Title: HSP70.2 – Heat shock protein 70.2 in Sus scrofa

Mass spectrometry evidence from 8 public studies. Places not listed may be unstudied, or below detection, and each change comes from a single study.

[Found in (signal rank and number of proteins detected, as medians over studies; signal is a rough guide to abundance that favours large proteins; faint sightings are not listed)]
• oocytes: #140 of 1700 (1 study)
• pancreas: #260 of 6000 (1 study)
• IPEC-J2 cells: #180 of 2000 (1 study)
• IPEC-J2 cells (Sus scrofa with Salmonella enterica): #210 of 2100 (1 study)
• breast: #300 of 2200 (1 study)

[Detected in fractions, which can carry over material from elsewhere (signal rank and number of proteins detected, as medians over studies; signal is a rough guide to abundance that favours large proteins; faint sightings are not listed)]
• gastric parietal cells, stimulation-associated vesicles: #180 of 2400 (1 study)
• gastric parietal cells, tubulovesicles: #200 of 2400 (1 study)
• seminal plasma, extracellular vesicles: #180 of 1200 (3 studies, 110 to 280)